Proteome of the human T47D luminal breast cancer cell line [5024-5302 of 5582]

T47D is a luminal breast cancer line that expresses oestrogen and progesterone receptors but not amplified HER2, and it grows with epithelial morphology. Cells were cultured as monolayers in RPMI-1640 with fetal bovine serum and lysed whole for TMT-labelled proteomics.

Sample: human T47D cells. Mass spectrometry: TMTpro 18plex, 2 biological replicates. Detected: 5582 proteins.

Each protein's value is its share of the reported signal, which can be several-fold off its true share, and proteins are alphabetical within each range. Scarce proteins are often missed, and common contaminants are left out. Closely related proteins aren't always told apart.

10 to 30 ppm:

| gene | protein |
| --- | --- |
| ABCC11 | ATP-binding cassette sub-family C member 11 |
| ABHD4 | (Lyso)-N-acylphosphatidylethanolamine lipase |
| ABTB2 | Ankyrin repeat and BTB/POZ domain-containing protein 2 |
| ADCY6 | Adenylate cyclase type 6 |
| ADD3 | Gamma-adducin |
| AGAP3 | Arf-GAP with GTPase, ANK repeat and PH domain-containing protein 3 |
| AKAP11 | A-kinase anchor protein 11 |
| AKR1C3 | Aldo-keto reductase family 1 member C3 |
| AKT3 | RAC-gamma serine/threonine-protein kinase |
| ALG2 | Alpha-1,3/1,6-mannosyltransferase ALG2 |
| AMOTL2 | Angiomotin-like protein 2 |
| ANKRD16 | Ankyrin repeat domain-containing protein 16 |
| ANKRD2 | Ankyrin repeat domain-containing protein 2 |
| AP1S2 | AP-1 complex subunit sigma-2 |
| AP2S1 | AP-2 complex subunit sigma |
| APOBEC3F | DNA dC->dU-editing enzyme APOBEC-3F |
| APPBP2 | Amyloid protein-binding protein 2 |
| ARHGAP21 | Rho GTPase-activating protein 21 |
| ARHGEF26 | Rho guanine nucleotide exchange factor 26 |
| ASPM | Abnormal spindle-like microcephaly-associated protein |
| ATAD2B | ATPase family AAA domain-containing protein 2B |
| ATF1 | Cyclic AMP-dependent transcription factor ATF-1 |
| ATF7 | Cyclic AMP-dependent transcription factor ATF-7 |
| ATP11B | Phospholipid-transporting ATPase IF |
| ATP13A3 | Polyamine-transporting ATPase 13A3 |
| ATP6V0A2 | V-type proton ATPase 116 kDa subunit a 2 |
| ATP6V1B1 | V-type proton ATPase subunit B, kidney isoform |
| ATRIP | ATR-interacting protein |
| BCL10 | B-cell lymphoma/leukemia 10 |
| BMP2K | BMP-2-inducible protein kinase |
| BOD1 | Biorientation of chromosomes in cell division protein 1 |
| C19orf25 | UPF0449 protein C19orf25 |
| C1orf52 | UPF0690 protein C1orf52 |
| CADPS2 | Calcium-dependent secretion activator 2 |
| CASP10 | Caspase-10 |
| CCDC186 | Coiled-coil domain-containing protein 186 |
| CCDC88A | Girdin |
| CCDC90B | Coiled-coil domain-containing protein 90B, mitochondrial |
| CCDC97 | Coiled-coil domain-containing protein 97 |
| CCN1 | CCN family member 1 |
| CD276 | CD276 antigen |
| CDC42EP1 | Cdc42 effector protein 1 |
| CDK11B | Cyclin-dependent kinase 11B |
| CDKN2C | Cyclin-dependent kinase 4 inhibitor C |
| CENPE | Centromere-associated protein E |
| CENPU | Centromere protein U |
| CERS6 | Ceramide synthase 6 |
| CFAP298 | Cilia- and flagella-associated protein 298 |
| CHLSN | Protein cholesin |
| CHM | Rab proteins geranylgeranyltransferase component A 1 |
| CHML | Rab proteins geranylgeranyltransferase component A 2 |
| CHTF8 | Chromosome transmission fidelity protein 8 homolog |
| CIAO2B | Cytosolic iron-sulfur assembly component 2B |
| CKAP2L | Cytoskeleton-associated protein 2-like |
| CLK1 | Dual specificity protein kinase CLK1 |
| CLOCK | Circadian locomoter output cycles protein kaput |
| CNOT11 | CCR4-NOT transcription complex subunit 11 |
| COL7A1 | Collagen alpha-1(VII) chain |
| CTSH | Pro-cathepsin H |
| CXADR | Coxsackievirus and adenovirus receptor |
| CXXC1 | CXXC-type zinc finger protein 1 |
| DALRD3 | DALR anticodon-binding domain-containing protein 3 |
| DCAF11 | DDB1- and CUL4-associated factor 11 |
| DENND2D | DENN domain-containing protein 2D |
| DMXL2 | DmX-like protein 2 |
| DOCK10 | Dedicator of cytokinesis protein 10 |
| DPYD | Dihydropyrimidine dehydrogenase [NADP(+)] |
| DSC2 | Desmocollin-2 |
| DVL2 | Segment polarity protein dishevelled homolog DVL-2 |
| EFCAB14 | EF-hand calcium-binding domain-containing protein 14 |
| EIF1B | Eukaryotic translation initiation factor 1b |
| ELF3 | ETS-related transcription factor Elf-3 |
| EMC2 | ER membrane protein complex subunit 2 |
| EML3 | Echinoderm microtubule-associated protein-like 3 |
| EPHB3 | Ephrin type-B receptor 3 |
| ERH | Enhancer of rudimentary homolog |
| EXOSC8 | Exosome complex component RRP43 |
| FAM107B | Protein FAM107B |
| FAM234A | Protein FAM234A |
| FAM241B | Protein FAM241B |
| FASTKD1 | FAST kinase domain-containing protein 1, mitochondrial |
| FASTKD3 | FAST kinase domain-containing protein 3, mitochondrial |
| FHIP2B | FHF complex subunit HOOK-interacting protein 2B |
| FKBPL | FK506-binding protein-like |
| FLVCR1 | Choline/ethanolamine transporter FLVCR1 |
| FNDC3A | Fibronectin type-III domain-containing protein 3A |
| FOXO3 | Forkhead box protein O3 |
| FUS | RNA-binding protein FUS |
| FXN | Frataxin, mitochondrial |
| GABARAP | Gamma-aminobutyric acid receptor-associated protein |
| GANC | Neutral alpha-glucosidase C |
| GCAT | 2-amino-3-ketobutyrate coenzyme A ligase, mitochondrial |
| GEMIN6 | Gem-associated protein 6 |
| GLIPR1 | Glioma pathogenesis-related protein 1 |
| GLYATL2 | Glycine N-acyltransferase-like protein 2 |
| GMNN | Geminin |
| GNB2 | Guanine nucleotide-binding protein G(I)/G(S)/G(T) subunit beta-2 |
| GON4L | GON-4-like protein |
| GRB10 | Growth factor receptor-bound protein 10 |
| GRHL1 | Grainyhead-like protein 1 homolog |
| GTPBP6 | Putative GTP-binding protein 6 |
| GUK1 | Guanylate kinase |
| H6PD | GDH/6PGL endoplasmic bifunctional protein |
| HAUS1 | HAUS augmin-like complex subunit 1 |
| HAUS3 | HAUS augmin-like complex subunit 3 |
| HEBP1 | Heme-binding protein 1 |
| HMG20A | High mobility group protein 20A |
| HYPK | Huntingtin-interacting protein K |
| IBTK | Inhibitor of Bruton tyrosine kinase |
| IL1RAP | Interleukin-1 receptor accessory protein |
| IMP3 | U3 small nucleolar ribonucleoprotein protein IMP3 |
| IQGAP2 | Ras GTPase-activating-like protein IQGAP2 |
| IRX5 | Iroquois-class homeodomain protein IRX-5 |
| JMJD1C | Probable JmjC domain-containing histone demethylation protein 2C |
| KIF1B | Kinesin-like protein KIF1B |
| KIF20A | Kinesin-like protein KIF20A |
| KIFC3 | Kinesin-like protein KIFC3 |
| KMT2C | Histone-lysine N-methyltransferase 2C |
| LAMTOR3 | Ragulator complex protein LAMTOR3 |
| LCLAT1 | Lysocardiolipin acyltransferase 1 |
| LIMCH1 | LIM and calponin homology domains-containing protein 1 |
| LPXN | Leupaxin |
| LSM7 | U6 snRNA-associated Sm-like protein LSm7 |
| MAGED1 | Melanoma-associated antigen D1 |
| MAP7D1 | MAP7 domain-containing protein 1 |
| MBOAT2 | Membrane-bound glycerophospholipid O-acyltransferase 2 |
| MCUB | Calcium uniporter regulatory subunit MCUb, mitochondrial |
| MET | Hepatocyte growth factor receptor |
| METTL4 | N(6)-adenine-specific methyltransferase METTL4 |
| METTL5 | rRNA N(6)-adenosine-methyltransferase METTL5 |
| MGLL | Monoglyceride lipase |
| MIER1 | Mesoderm induction early response protein 1 |
| MIS12 | Protein MIS12 homolog |
| MLLT1 | Protein ENL |
| MPPE1 | Metallophosphoesterase 1 |
| MRPL21 | Large ribosomal subunit protein bL21m |
| MRPS30 | Large ribosomal subunit protein mL65 |
| MSL2 | E3 ubiquitin-protein ligase MSL2 |
| MSRB2 | Methionine-R-sulfoxide reductase B2, mitochondrial |
| MTFMT | Methionyl-tRNA formyltransferase, mitochondrial |
| MTHFS | 5-formyltetrahydrofolate cyclo-ligase |
| MYL6B | Myosin light chain 6B |
| MZT1 | Mitotic-spindle organizing protein 1 |
| NBR1 | Next to BRCA1 gene 1 protein |
| NCOA6 | Nuclear receptor coactivator 6 |
| NDUFAF6 | NADH dehydrogenase (ubiquinone) complex I, assembly factor 6 |
| NDUFB9 | NADH dehydrogenase [ubiquinone] 1 beta subcomplex subunit 9 |
| NDUFS6 | NADH dehydrogenase [ubiquinone] iron-sulfur protein 6, mitochondrial |
| NF2 | Merlin |
| NFKBIE | NF-kappa-B inhibitor epsilon |
| NFYC | Nuclear transcription factor Y subunit gamma |
| NHERF2 | Na(+)/H(+) exchange regulatory cofactor NHE-RF2 |
| NMNAT1 | Nicotinamide/nicotinic acid mononucleotide adenylyltransferase 1 |
| NMT2 | Glycylpeptide N-tetradecanoyltransferase 2 |
| NOL8 | Nucleolar protein 8 |
| NPM3 | Nucleoplasmin-3 |
| NR2C1 | Nuclear receptor subfamily 2 group C member 1 |
| NR2C2 | Nuclear receptor subfamily 2 group C member 2 |
| NR2F2 | COUP transcription factor 2 |
| NT5DC3 | 5'-nucleotidase domain-containing protein 3 |
| OBSL1 | Obscurin-like protein 1 |
| OCLN | Occludin |
| OSBPL5 | Oxysterol-binding protein-related protein 5 |
| OVCA2 | Esterase OVCA2 |
| P3H4 | Endoplasmic reticulum protein SC65 |
| PAXIP1 | PAX-interacting protein 1 |
| PCBP3 | Poly(rC)-binding protein 3 |
| PDLIM2 | PDZ and LIM domain protein 2 |
| PDP1 | [Pyruvate dehydrogenase [acetyl-transferring]]-phosphatase 1, mitochondrial |
| PEAK1 | Inactive tyrosine-protein kinase PEAK1 |
| PEX11A | Peroxisomal membrane protein 11A |
| PEX19 | Peroxisomal biogenesis factor 19 |
| PIBF1 | Progesterone-induced-blocking factor 1 |
| PIGU | GPI-anchor transamidase component PIGU |
| PLEKHA1 | Pleckstrin homology domain-containing family A member 1 |
| PLEKHG4 | Puratrophin-1 |
| PNISR | Arginine/serine-rich protein PNISR |
| PNPLA4 | Patatin-like phospholipase domain-containing protein 4 |
| POLR2J | DNA-directed RNA polymerase II subunit RPB11-a |
| POTEJ | POTE ankyrin domain family member J |
| PPP3CB | Serine/threonine-protein phosphatase 2B catalytic subunit beta isoform |
| PRKACB | cAMP-dependent protein kinase catalytic subunit beta |
| PRKAG2 | 5'-AMP-activated protein kinase subunit gamma-2 |
| PRKD2 | Serine/threonine-protein kinase D2 |
| PROCR | Endothelial protein C receptor |
| PRXL2B | Prostamide/prostaglandin F synthase |
| PSMB8 | Proteasome subunit beta type-8 |
| PTMS | Parathymosin |
| PTP4A2 | Protein tyrosine phosphatase type IVA 2 |
| PUM2 | Pumilio homolog 2 |
| PWWP2A | PWWP domain-containing protein 2A |
| QSOX1 | Sulfhydryl oxidase 1 |
| RAB23 | Ras-related protein Rab-23 |
| RAB29 | Ras-related protein Rab-7L1 |
| RABIF | Guanine nucleotide exchange factor MSS4 |
| RAC2 | Ras-related C3 botulinum toxin substrate 2 |
| RANBP10 | Ran-binding protein 10 |
| RBFA | Putative ribosome-binding factor A, mitochondrial |
| RCCD1 | RCC1 domain-containing protein 1 |
| RELB | Transcription factor RelB |
| REPS2 | RalBP1-associated Eps domain-containing protein 2 |
| RHOF | Rho-related GTP-binding protein RhoF |
| RIC8B | Chaperone Ric-8B |
| RMND5B | E3 ubiquitin-protein transferase RMND5B |
| RNF145 | RING finger protein 145 |
| RPL22L1 | Ribosomal protein eL22-like |
| RRAS2 | Ras-related protein R-Ras2 |
| RSBN1L | Lysine-specific demethylase RSBN1L |
| SBNO2 | Protein strawberry notch homolog 2 |
| SCAF4 | SR-related and CTD-associated factor 4 |
| SEPSECS | O-phosphoseryl-tRNA(Sec) selenium transferase |
| SETD7 | Histone-lysine N-methyltransferase SETD7 |
| SF3B4 | Splicing factor 3B subunit 4 |
| SFXN3 | Sideroflexin-3 |
| SGF29 | SAGA-associated factor 29 |
| SLC16A1 | Monocarboxylate transporter 1 |
| SLC2A6 | Solute carrier family 2, facilitated glucose transporter member 6 |
| SLC30A9 | Proton-coupled zinc antiporter SLC30A9, mitochondrial |
| SLC35A2 | UDP-galactose translocator |
| SLC37A4 | Glucose-6-phosphate exchanger SLC37A4 |
| SLU7 | Pre-mRNA-splicing factor SLU7 |
| SMAD5 | Mothers against decapentaplegic homolog 5 |
| SMARCAL1 | SWI/SNF-related matrix-associated actin-dependent regulator of chromatin subfamily A-like protein 1 |
| SNTB1 | Beta-1-syntrophin |
| SNX18 | Sorting nexin-18 |
| SNX25 | Sorting nexin-25 |
| SORBS2 | Sorbin and SH3 domain-containing protein 2 |
| SPC24 | Kinetochore protein Spc24 |
| SPIN1 | Spindlin-1 |
| SRCAP | Helicase SRCAP |
| SRSF4 | Serine/arginine-rich splicing factor 4 |
| STAT5B | Signal transducer and activator of transcription 5B |
| STIL | SCL-interrupting locus protein |
| STX6 | Syntaxin-6 |
| SUMO3 | Small ubiquitin-related modifier 3 |
| TAF3 | Transcription initiation factor TFIID subunit 3 |
| TAF4 | Transcription initiation factor TFIID subunit 4 |
| TAF9 | Transcription initiation factor TFIID subunit 9 |
| TDP2 | Tyrosyl-DNA phosphodiesterase 2 |
| TENM3 | Teneurin-3 |
| TENT4A | Terminal nucleotidyltransferase 4A |
| TIGAR | Fructose-2,6-bisphosphatase TIGAR |
| TMCC3 | Transmembrane and coiled-coil domain protein 3 |
| TMEM230 | Transmembrane protein 230 |
| TMEM65 | Transmembrane protein 65 |
| TNIP1 | TNFAIP3-interacting protein 1 |
| TOR3A | Torsin-3A |
| TRMT10A | tRNA methyltransferase 10 homolog A |
| TSPAN14 | Tetraspanin-14 |
| TST | Thiosulfate sulfurtransferase |
| TTC38 | Tetratricopeptide repeat protein 38 |
| TUBAL3 | Tubulin alpha chain-like 3 |
| TUBB2A | Tubulin beta-2A chain |
| TXNRD2 | Thioredoxin reductase 2, mitochondrial |
| UBA7 | Ubiquitin-like modifier-activating enzyme 7 |
| UBE2A | Ubiquitin-conjugating enzyme E2 A |
| UNC93B1 | Protein unc-93 homolog B1 |
| UQCRH | Cytochrome b-c1 complex subunit 6, mitochondrial |
| URI1 | Unconventional prefoldin RPB5 interactor 1 |
| UROD | Uroporphyrinogen decarboxylase |
| VASN | Vasorin |
| WDR54 | WD repeat-containing protein 54 |
| WWP1 | NEDD4-like E3 ubiquitin-protein ligase WWP1 |
| XDH | Xanthine dehydrogenase/oxidase |
| XIAP | E3 ubiquitin-protein ligase XIAP |
| YEATS2 | YEATS domain-containing protein 2 |
| YIPF4 | Protein YIPF4 |
| YJU2B | Probable splicing factor YJU2B |
| ZBTB10 | Zinc finger and BTB domain-containing protein 10 |
| ZBTB11 | Zinc finger and BTB domain-containing protein 11 |
| ZBTB7B | Zinc finger and BTB domain-containing protein 7B |
| ZC3HAV1L | Zinc finger CCCH-type antiviral protein 1-like |
| ZDHHC3 | Palmitoyltransferase ZDHHC3 |
| ZFHX3 | Zinc finger homeobox protein 3 |
| ZFYVE19 | Abscission/NoCut checkpoint regulator |
| ZMYM2 | Zinc finger MYM-type protein 2 |
| ZNF148 | Zinc finger protein 148 |
| ZNF592 | Zinc finger protein 592 |
| ZNF806 | Zinc finger protein 806 |